Title: FDC1 (Ferulic acid decarboxylase 1) in Saccharomyces cerevisiae

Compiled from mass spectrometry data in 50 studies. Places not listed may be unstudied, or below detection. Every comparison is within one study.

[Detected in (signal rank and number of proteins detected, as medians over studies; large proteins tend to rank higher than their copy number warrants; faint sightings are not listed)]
  cultured cells — no. 1500 of 3500 (47 studies, middle half 1300 to 2100)

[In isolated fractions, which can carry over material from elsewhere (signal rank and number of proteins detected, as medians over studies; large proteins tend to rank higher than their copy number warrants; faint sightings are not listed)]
  cultured cells, soluble fraction — no. 350 of 2200 (2 studies, 77 to 610)
  cultured cells, cytosol — no. 380 of 2600 (1 study)

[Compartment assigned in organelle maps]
  cytosol — yeast cells

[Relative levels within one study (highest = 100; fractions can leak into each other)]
  fractions of cultured cells: cytosol 100, 3,000 g pellet 15, 1,000 g pellet 13, 24,000 g pellet 10, down to 6,000 g pellet 8

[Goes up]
  wild-type Saccharomyces cerevisiae cells grown in SCD medium | tunicamycin (4 h) vs untreated | 1.9x (n=4)
  wild-type Saccharomyces cerevisiae cells grown in SCD medium | tunicamycin (4 h) vs untreated, in rpn4 deletion cells | 1.7x (n=4)
  chromatin fraction of alpha-factor G1-arrested Saccharomyces cerevisiae cells | Zeocin vs untreated, in wild-type cells | 1.3x (n=3)
  Saccharomyces cerevisiae cells | 42 °C for 60 min vs 25 °C, wild type | 2.3x (n=3)
  Saccharomyces cerevisiae cells | 42 °C for 60 min vs 25 °C, Hsf1-depleted Msn2/4-deleted cells | 2.6x (n=3)
  Saccharomyces cerevisiae cells | 37 °C for 60 min vs 25 °C, Hsf1-depleted Msn2/4-deleted cells | 5.2x (n=3)
  Saccharomyces cerevisiae cells | Hsf1 depletion with Msn2/Msn4 deletion vs wild type, at 37 °C for 60 min | 7x (n=3)
  Saccharomyces cerevisiae anchor-away strain cells | Hsf1 depletion with Msn2/Msn4 deletion vs control strain, at 37 °C for 30 min | 2.4x (n=3)
  clarified lysate of Saccharomyces cerevisiae BY4742 cells from log-phase culture | desiccated and rehydrated soluble fraction vs total lysate | 1.7x (n=3)
  whole-cell homogenate of Saccharomyces cerevisiae (strain SSY122) cells grown in SCD medium | 8 mM DTT (2 h) vs untreated | 2.1x (n=3)
  whole-cell homogenate of Saccharomyces cerevisiae (strain SSY122) cells grown in SCD medium | 2 ug/ml tunicamycin (3 h) vs untreated | 1.8x (n=3)
  haploid Saccharomyces cerevisiae cells grown in SCD medium | prior heat shock vs no heat shock, 1 h glucose starvation | 2.2x (n=4)
  haploid Saccharomyces cerevisiae cells grown in SCD medium | prior heat shock vs no heat shock, 20 h glucose starvation | 1.6x (n=4)

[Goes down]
  Saccharomyces cerevisiae BY4741 yeast cells | spe1 deletion vs wild type, both under 6 h nitrogen starvation | quantified only in wild type (n=4)